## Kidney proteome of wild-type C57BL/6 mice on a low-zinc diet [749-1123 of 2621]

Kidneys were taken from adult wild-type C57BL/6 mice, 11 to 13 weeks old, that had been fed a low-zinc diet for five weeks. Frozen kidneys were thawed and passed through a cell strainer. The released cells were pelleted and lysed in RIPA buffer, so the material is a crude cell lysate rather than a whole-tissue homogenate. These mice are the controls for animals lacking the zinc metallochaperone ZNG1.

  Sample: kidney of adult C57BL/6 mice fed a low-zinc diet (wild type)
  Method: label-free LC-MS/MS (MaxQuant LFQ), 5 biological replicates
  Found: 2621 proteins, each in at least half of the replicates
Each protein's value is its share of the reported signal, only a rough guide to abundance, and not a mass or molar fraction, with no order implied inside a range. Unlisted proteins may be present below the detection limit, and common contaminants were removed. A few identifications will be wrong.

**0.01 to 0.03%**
Iron-sulfur clusters transporter ABCB7, mitochondrial (Abcb7); Mitochondrial potassium channel ATP-binding subunit (Abcb8); ATP-binding cassette sub-family C member 3 (Abcc3); ATP-citrate synthase (Acly); Lysophosphatidic acid phosphatase type 6 (Acp6); Malonate--CoA ligase ACSF3, mitochondrial (Acsf3); Long-chain-fatty-acid--CoA ligase 5 (Acsl5); Actin-like protein 6A (Actl6a); Actin-related protein 2 (Actr2); Aminoacylase-1 (Acy1); Disintegrin and metalloproteinase domain-containing protein 10 (Adam10); Alcohol dehydrogenase 1 (Adh1); Afadin (Afdn); Acylglycerol kinase, mitochondrial (Agk); 1-acyl-sn-glycerol-3-phosphate acyltransferase gamma (Agpat3); Putative adenosylhomocysteinase 3 (Ahcyl2); THO complex subunit 4 (Alyref); Protein amnionless (Amn); Aminomethyltransferase, mitochondrial (Amt); Annexin A11 (Anxa11); Annexin A4 (Anxa4); AP-2 complex subunit alpha-1 (Ap2a1); Beta-2-glycoprotein 1 (Apoh); Aquaporin-4 (Aqp4).
Rho GDP-dissociation inhibitor 1 (Arhgdia); Actin-related protein 2/3 complex subunit 1A (Arpc1a); Actin-related protein 2/3 complex subunit 2 (Arpc2); Actin-related protein 2/3 complex subunit 4 (Arpc4); Argininosuccinate lyase (Asl); Outer mitochondrial transmembrane helix translocase (Atad1); Atlastin-3 (Atl3); Phospholipid-transporting ATPase IH (Atp11a); Endoplasmic reticulum transmembrane helix translocase (Atp13a1); Sodium/potassium-transporting ATPase subunit beta-3 (Atp1b3); ATP synthase F(1) complex subunit epsilon, mitochondrial (Atp5f1e); V-type proton ATPase subunit B, kidney isoform (Atp6v1b1); V-type proton ATPase subunit F (Atp6v1f); V-type proton ATPase subunit G 1 (Atp6v1g1); 2-oxoisovalerate dehydrogenase subunit beta, mitochondrial (Bckdhb); Complement C3 (C3); Carbonic anhydrase 12 (Ca12); Cell adhesion molecule 4 (Cadm4); Calbindin (Calb1); Adenylyl cyclase-associated protein 1 (Cap1); F-actin-capping protein subunit alpha-2 (Capza2); F-actin-capping protein subunit beta (Capzb); Peripheral plasma membrane protein CASK (Cask); Caveolin-1 (Cav1).
3-oxoacyl-[acyl-carrier-protein] reductase (Cbr4); Platelet glycoprotein 4 (Cd36); CD9 antigen (Cd9); Cell division cycle 5-like protein (Cdc5l); Cadherin-related family member 2 (Cdhr2); Cofilin-1 (Cfl1); Cingulin-like protein 1 (Cgnl1); MICOS complex subunit Mic19 (Chchd3); Chromodomain-helicase-DNA-binding protein 4 (Chd4); Calcineurin B homologous protein 1 (Chp1); CDGSH iron-sulfur domain-containing protein 2 (Cisd2); Chloride channel protein ClC-Ka (Clcnka); Chloride intracellular channel protein 1 (Clic1); Chloride intracellular channel protein 4 (Clic4); Calmin (Clmn); Cytosolic non-specific dipeptidase (Cndp2); Bifunctional coenzyme A synthase (Coasy); Collagen alpha-1(XIV) chain (Col14a1); Ubiquinone biosynthesis protein COQ9, mitochondrial (Coq9); Cleavage and polyadenylation specificity factor subunit 1 (Cpsf1); Alpha-crystallin B chain (Cryab); Casein kinase II subunit alpha (Csnk2a1); Cytochrome P450 4A10 (Cyp4a10); DNA damage-binding protein 1 (Ddb1).
ATP-dependent RNA helicase DDX1 (Ddx1); Nucleolar RNA helicase 2 (Ddx21); DnaJ homolog subfamily A member 2 (Dnaja2); DnaJ homolog subfamily A member 3, mitochondrial (Dnaja3); DnaJ homolog subfamily C member 11 (Dnajc11); DnaJ heat shock protein family (Hsp40) member C13 (Dnajc13); Dynamin-2 (Dnm2); Dihydropyrimidinase-related protein 2 (Dpysl2); Dysferlin (Dysf); Enoyl-CoA hydratase domain-containing protein 3, mitochondrial (Echdc3); Protein EFR3 homolog A (Efr3a); EH domain-containing protein 1 (Ehd1); EH domain-containing protein 3 (Ehd3); Eukaryotic translation initiation factor 2 subunit 3, X-linked (Eif2s3x/Eif2s3y); Eukaryotic initiation factor 4A-I (Eif4a1); ER membrane protein complex subunit 1 (Emc1); Enhancer of rudimentary homolog (Erh); Endoplasmic reticulum resident protein 29 (Erp29); Extended synaptotagmin-1 (Esyt1); Fatty-acid amide hydrolase 1 (Faah); FAS-associated factor 2 (Faf2); Protein FAM162A (Fam162a); Fermitin family homolog 2 (Fermt2); Dimethylaniline monooxygenase [N-oxide-forming] 4 (Fmo4).
Ferritin light chain 1 (Ftl1); Far upstream element (FUSE) binding protein 3 (Fubp3); Golgi apparatus protein 1 (Glg1); glutathione transferase (Gm20441); Ganglioside GM2 activator (Gm2a); Guanine nucleotide-binding protein G(i) subunit alpha-3 (Gnai3); Guanine nucleotide-binding protein G(I)/G(S)/G(O) subunit gamma-12 (Gng12); Aspartate aminotransferase, cytoplasmic (Got1); Phospholipid hydroperoxide glutathione peroxidase GPX4 (Gpx4); Glutathione S-transferase A4 (Gsta4); Glutathione S-transferase P 1 (Gstp1/Gstp2); Maleylacetoacetate isomerase (Gstz1); Histone H3.3C (H3-5/H3-3a); Heterogeneous nuclear ribonucleoprotein D-like (Hnrnpdl); Heterogeneous nuclear ribonucleoprotein U-like protein 1 (Hnrnpul1); GTPase HRas (Hras); Very-long-chain 3-oxoacyl-CoA reductase (Hsd17b12); (3R)-3-hydroxyacyl-CoA dehydrogenase (Hsd17b8); Heat shock protein HSP 90-alpha (Hsp90aa1); Heat shock 70 kDa protein 4 (Hspa4); Isoamyl acetate-hydrolyzing esterase 1 homolog (Iah1); Insulin-like growth factor-binding protein 7 (Igfbp7); Scaffold protein ILK (Ilk); Integrin alpha-V (Itgav).
Inositol 1,4,5-trisphosphate-gated calcium channel ITPR2 (Itpr2); Importin subunit alpha-3 (Kpna4); Neural cell adhesion molecule L1 (L1cam); L-2-hydroxyglutarate dehydrogenase, mitochondrial (L2hgdh); Ladinin-1 (Lad1); Galectin-1 (Lgals1); LIM domain and actin-binding protein 1 (Lima1); Protein ERGIC-53 (Lman1); LIM domain only 7 (Lmo7); Acyl-protein thioesterase 1 (Lypla1); Lysozyme C-2 (Lyz2); Microtubule-actin cross-linking factor 1, isoforms 1/2/3/4 (Macf1); NADP-dependent malic enzyme (Me1); Enoyl-[acyl-carrier-protein] reductase, mitochondrial (Mecr); Malonyl-CoA decarboxylase, mitochondrial (Mlycd); Myosin phosphatase Rho-interacting protein (Mprip); 3-mercaptopyruvate sulfurtransferase (Mpst); Mitochondrial inner membrane protein Mpv17 (Mpv17); Mitochondrial carrier homolog 1 (Mtch1); NADH-ubiquinone oxidoreductase chain 4 (Mtnd4); Exosome RNA helicase MTR4 (Mtrex); Myelin expression factor 2 (Myef2); Myosin-10 (Myh10); NAD kinase 2, mitochondrial (Nadk2).
Alpha-soluble NSF attachment protein (Napa); Napsin-A (Napsa); ATP-dependent (S)-NAD(P)H-hydrate dehydratase (Naxd); BOS complex subunit NCLN (Ncln); Cysteine desulfurase (Nfs1); Protein NipSnap homolog 2 (Nipsnap2); Deaminated glutathione amidase (Nit1); Podocin (Nphs2); Vesicle-fusing ATPase (Nsf); Cleavage and polyadenylation specificity factor subunit 5 (Nudt21); Nuclear pore complex protein Nup107 (Nup107); Oxysterol-binding protein-related protein 8 (Osbpl8); Bifunctional 3'-phosphoadenosine 5'-phosphosulfate synthase 2 (Papss2); Parkinson disease protein 7 homolog (Park7); Poly [ADP-ribose] polymerase 1 (Parp1); Poly(rC)-binding protein 2 (Pcbp2); Programmed cell death protein 6 (Pdcd6); Pyruvate dehydrogenase protein X component, mitochondrial (Pdhx); [Pyruvate dehydrogenase (acetyl-transferring)] kinase isozyme 2, mitochondrial (Pdk2); Sister chromatid cohesion protein PDS5 homolog B (Pds5b); PDZ domain-containing protein 11 (Pdzd11); Membrane-associated progesterone receptor component 2 (Pgrmc2); Phosphatidylinositol 4-kinase alpha (Pi4ka); Plakophilin-4 (Pkp4).
Plasmalemma vesicle-associated protein (Plvap); N-fatty-acyl-amino acid synthase/hydrolase PM20D1 (Pm20d1); Peptidyl-prolyl cis-trans isomerase C (Ppic); Periplakin (Ppl); Serine/threonine-protein phosphatase PP1-beta catalytic subunit (Ppp1cb); Peroxiredoxin-4 (Prdx4); cAMP-dependent protein kinase type II-alpha regulatory subunit (Prkar2a); Hydroxyproline dehydrogenase (Prodh2); U4/U6 small nuclear ribonucleoprotein Prp4 (Prpf4); Pre-mRNA-processing factor 40 homolog A (Prpf40a); Pre-mRNA-processing factor 6 (Prpf6); Peroxiredoxin-like 2A (Prxl2a); Polypyrimidine tract-binding protein 3 (Ptbp3); N-acetyltaurine hydrolase (Pter); Prostaglandin G/H synthase 1 (Ptgs1); Receptor-type tyrosine-protein phosphatase kappa (Ptprk); Dihydropteridine reductase (Qdpr); Ras-related protein Rab-10 (Rab10); Ras-related protein Rab-18 (Rab18); Ras-related protein Rab-1B (Rab1b); Ras-related protein Ral-A (Rala); Ran GTPase-activating protein 1 (Rangap1); RNA-binding protein 25 (Rbm25); RNA-binding protein 47 (Rbm47).
All-trans-retinol 13,14-reductase (Retsat); Ammonium transporter Rh type B (Rhbg); Mitochondrial Rho GTPase 1 (Rhot1); Regulator of microtubule dynamics protein 1 (Rmdn1); Large ribosomal subunit protein uL5 (Rpl11); Large ribosomal subunit protein eL14 (Rpl14); Large ribosomal subunit protein eL15 (Rpl15); Large ribosomal subunit protein eL18 (Rpl18); Large ribosomal subunit protein eL24 (Rpl24); Large ribosomal subunit protein eL27 (Rpl27); Large ribosomal subunit protein uL15 (Rpl27a); Large ribosomal subunit protein uL18 (Rpl5); Large ribosomal subunit protein uL2 (Rpl8); Small ribosomal subunit protein eS10 (Rps10); Small ribosomal subunit protein uS17 (Rps11); Small ribosomal subunit protein uS11 (Rps14); Small ribosomal subunit protein uS8 (Rps15a); Small ribosomal subunit protein eS17 (Rps17); Small ribosomal subunit protein uS13 (Rps18); Small ribosomal subunit protein eS19 (Rps19); Small ribosomal subunit protein eS25 (Rps25); Small ribosomal subunit protein eS6 (Rps6); Ras-related protein R-Ras2 (Rras2); NAD(P)H oxidoreductase RTN4IP1, mitochondrial (Rtn4ip1).
RuvB-like 1 (Ruvbl1); RuvB-like 2 (Ruvbl2); Scaffold attachment factor B2 (Safb2); U4/U6.U5 tri-snRNP-associated protein 1 (Sart1); Protein scribble homolog (Scrib); Epimerase family protein SDR39U1 (Sdr39u1); Vesicle-trafficking protein SEC22b (Sec22b); Alpha-1-antitrypsin 1-3 (Serpina1c/Serpina1a); Splicing factor 3A subunit 2 (Sf3a2); Single Ig IL-1-related receptor (Sigirr); Solute carrier family 12 member 7 (Slc12a7); Excitatory amino acid transporter 3 (Slc1a1); Mitochondrial coenzyme A transporter SLC25A42 (Slc25a42); Solute carrier family 25 member 45 (Slc25a45); Sulfate anion transporter 1 (Slc26a1); Solute carrier family 2, facilitated glucose transporter member 2 (Slc2a2); Sodium/myo-inositol cotransporter 2 (Slc5a11); Sodium/myo-inositol cotransporter (Slc5a3); Sodium/glucose cotransporter 4 (Slc5a9); Solute carrier family 22 member 18 (Slc67a1); Large neutral amino acids transporter small subunit 2 (Slc7a8); SWI/SNF complex subunit SMARCC2 (Smarcc2); Structural maintenance of chromosomes protein 1A (Smc1a); Structural maintenance of chromosomes protein 3 (Smc3).
U1 small nuclear ribonucleoprotein A (Snrpa); Small nuclear ribonucleoprotein E (Snrpe); Beta-2-syntrophin (Sntb2); NHP2-like protein 1 (Snu13); Sorting nexin-9 (Snx9); Sepiapterin reductase (Spr); Serrate RNA effector molecule homolog (Srrt); Serine/arginine-rich splicing factor 2 (Srsf2); Syntaxin-7 (Stx7); Activated RNA polymerase II transcriptional coactivator p15 (Sub1); Surfeit locus protein 4 (Surf4); Symplekin (Sympk); Transgelin-2 (Tagln2); THO complex subunit 2 (Thoc2); Thyroid hormone receptor-associated protein 3 (Thrap3); Mitochondrial import inner membrane translocase subunit TIM44 (Timm44); Mitochondrial import inner membrane translocase subunit TIM50 (Timm50); Tight junction protein 2 (Tjp2); Transmembrane emp24 domain-containing protein 7 (Tmed7); Transmembrane protein 33 (Tmem33); Thiol S-methyltransferase TMT1B (Tmt1b); Mitochondrial import receptor subunit TOM40 homolog (Tomm40); Tripeptidyl-peptidase 1 (Tpp1); Transcription intermediary factor 1-beta (Trim28).
Transient receptor potential cation channel subfamily V member 4 (Trpv4); Elongation factor Ts, mitochondrial (Tsfm); Tubulin beta-2A chain (Tubb2a); Tubulin beta-5 chain (Tubb5); Thioredoxin (Txn); Thioredoxin domain-containing protein 5 (Txndc5); U2 snRNP-associated SURP motif-containing protein (U2surp); Ubiquitin-like modifier-activating enzyme 1 (Uba1); UDP-glucose:glycoprotein glucosyltransferase 1 (Uggt1); UDP-glucuronosyltransferase 3A1 (Ugt3a1); Ubiquitin carboxyl-terminal hydrolase 39 (Usp39); Villin-like protein (Vill); Pantetheinase (Vnn1); Exportin-1 (Xpo1); 14-3-3 protein beta/alpha (Ywhab).

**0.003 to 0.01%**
Peroxisomal succinyl-coenzyme A thioesterase (Acot4); Peroxisomal acyl-coenzyme A oxidase 3 (Acox3); Medium-chain acyl-CoA ligase ACSF2, mitochondrial (Acsf2); AP-1 complex subunit gamma-1 (Ap1g1); Rho GTPase-activating protein 1 (Arhgap1); Actin-related protein 2/3 complex subunit 3 (Arpc3); Aspartyl/asparaginyl beta-hydroxylase (Asph); ATP synthase peripheral stalk subunit F6, mitochondrial (Atp5pf); Bcl-2-associated transcription factor 1 (Bclaf1); Phospholipid transfer protein C2CD2L (C2cd2l); Carbonic anhydrase 5B, mitochondrial (Ca5b); Phosphatidate cytidylyltransferase 2 (Cds2); Mitochondrial intermembrane space import and assembly protein 40 (Chchd4); MICOS complex subunit Mic25 (Chchd6); ATP-dependent clpX-like chaperone, mitochondrial (Clpx).
Clathrin light chain A (Clta); Catechol O-methyltransferase (Comt); Atypical kinase COQ8A, mitochondrial (Coq8a); Coactosin-like protein (Cotl1); Oxygen-dependent coproporphyrinogen-III oxidase, mitochondrial (Cpox); Cleavage and polyadenylation specificity factor subunit 6 (Cpsf6); Cytoplasmic FMR1-interacting protein 2 (Cyfip2); Cytochrome P450 (Cyp2d22); N(G),N(G)-dimethylarginine dimethylaminohydrolase 1 (Ddah1); Probable ATP-dependent RNA helicase DDX23 (Ddx23); Peroxisomal 2,4-dienoyl-CoA reductase [(3E)-enoyl-CoA-producing] (Decr2); DnaJ homolog subfamily C member 3 (Dnajc3); Eukaryotic translation initiation factor 5A-1 (Eif5a); Band 4.1-like protein 5 (Epb41l5); Protein 4.2 (Epb42).
Endoplasmic reticulum metallopeptidase 1 (Ermp1); Protein FAM234A (Fam234a); Fibrinogen beta chain (Fgb); Mitochondrial fission 1 protein (Fis1); Fibronectin (Fn1); H/ACA ribonucleoprotein complex subunit 1 (Gar1); Elongation factor G, mitochondrial (Gfm1); Glycerate kinase (Glyctk); GrpE protein homolog 1, mitochondrial (Grpel1); Glutathione S-transferase theta-2 (Gstt2); GDH/6PGL endoplasmic bifunctional protein (H6pd); Hydroxyacylglutathione hydrolase, mitochondrial (Hagh); Hippocalcin-like protein 1 (Hpcal1); Hemopexin (Hpx); Heat shock 70 kDa protein 12A (Hspa12a).
Basement membrane-specific heparan sulfate proteoglycan core protein (Hspg2); Indolethylamine N-methyltransferase (Inmt); Far upstream element-binding protein 2 (Khsrp); Leucine-rich repeat-containing protein 1 (Lrrc1); Mitochondrial antiviral-signaling protein (Mavs); Microsomal glutathione S-transferase 1 (Mgst1); Mannosyl-oligosaccharide glucosidase (Mogs); Myosin regulatory light chain 12B (Myl12b); Myoferlin (Myof); N-acetyltransferase 8F1 (Nat8f1); Nuclear RNA export factor 1 (Nxf1); OCIA domain-containing protein 1 (Ociad1); PALM2-AKAP2 fusion protein (Pakap); Choline-phosphate cytidylyltransferase A (Pcyt1a); Plastin-1 (Pls1).
Mitochondrial-processing peptidase subunit alpha (Pmpca); Glucosidase 2 subunit beta (Prkcsh); Peptidyl-tRNA hydrolase 2, mitochondrial (Ptrh2); Pyridine nucleotide-disulfide oxidoreductase domain-containing protein 2 (Pyroxd2); Ras-related protein Rap-1b (Rap1b); Mitochondrial Rho GTPase 2 (Rhot2); Regulator of microtubule dynamics protein 3 (Rmdn3); Large ribosomal subunit protein eL21 (Rpl21); Large ribosomal subunit protein uL23 (Rpl23a); Large ribosomal subunit protein eL36 (Rpl36); Ras suppressor protein 1 (Rsu1); RNA-splicing ligase RtcB homolog (Rtcb); Sphingosine-1-phosphate lyase 1 (Sgpl1); Slc17a3; Sodium- and chloride-dependent transporter XTRP3B (Slc6a20b/Slc6a20a).
Sodium/hydrogen exchanger 3 (Slc9a3); U5 small nuclear ribonucleoprotein 40 kDa protein (Snrnp40); U2 small nuclear ribonucleoprotein A' (Snrpa1); Small nuclear ribonucleoprotein G (Snrpg); Sorbin and SH3 domain-containing protein 2 (Sorbs2); Serine/arginine-rich splicing factor 10 (Srsf10); Stomatin-like protein 2, mitochondrial (Stoml2); Syntaxin-binding protein 3 (Stxbp3); SUN domain-containing protein 2 (Sun2); Tumor-associated calcium signal transducer 2 (Tacstd2); Threonine synthase-like 2 (Thnsl2); Transmembrane emp24 domain-containing protein 9 (Tmed9); Methyltransferase like 7A2 (Tmt1a2); E3 ubiquitin-protein ligase TRIP12 (Trip12); Mitochondrial brown fat uncoupling protein 1 (Ucp1).
Regulator of nonsense transcripts 1 (Upf1); Vesicle-associated membrane protein-associated protein B (Vapb); Xylulose kinase (Xylb); Zinc finger RNA-binding protein (Zfr); CAAX prenyl protease 1 homolog (Zmpste24); DBIRD complex subunit ZNF326 (Znf326).